Title: Chlamydomonas reinhardtii EZY11 (UDP-arabinopyranose mutase)

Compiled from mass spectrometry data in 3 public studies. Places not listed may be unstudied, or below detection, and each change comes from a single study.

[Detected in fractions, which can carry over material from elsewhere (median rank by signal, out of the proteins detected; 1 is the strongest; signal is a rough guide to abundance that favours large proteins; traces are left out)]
* cultured cells, thylakoids	#360 of 2200 (1 study)
* thylakoids, BN-PAGE gel region	#220 of 820 (1 study)
* cultured cells, membranes	#340 of 1800 (1 study)
* cultured cells, extracellular vesicles	#340 of 1400 (1 study)